**PDLP3 (Plasmodesmata-located protein 3) in Arabidopsis thaliana [O22784]**

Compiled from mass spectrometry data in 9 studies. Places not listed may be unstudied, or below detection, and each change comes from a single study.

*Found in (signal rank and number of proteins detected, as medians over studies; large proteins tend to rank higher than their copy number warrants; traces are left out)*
- leaf; #1800 of 4300 (1 study)
- seedling; #3400 of 6300 (3 studies, 2700 to 3400)
- rosette; #3200 of 4600 (2 studies, 2600 to 3700)
- shoot; #3500 of 5300 (2 studies, 3000 to 4000)
- seed; #4300 of 7800 (1 study)